# 5574667 Annexin, Aedes aegypti

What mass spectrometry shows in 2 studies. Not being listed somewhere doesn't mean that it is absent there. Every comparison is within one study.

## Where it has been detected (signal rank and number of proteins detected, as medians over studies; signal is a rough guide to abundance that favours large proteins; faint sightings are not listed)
embryo (Aedes aegypti with Wolbachia pipientis) [#170 of 1000 (1 study)]
testis (Aedes aegypti with Wolbachia pipientis) [#380 of 2400 (1 study)]
Aag-2 cells (Aedes aegypti with Chikungunya virus) [#340 of 1300 (1 study)]
Aag-2 cells [#370 of 1400 (1 study)]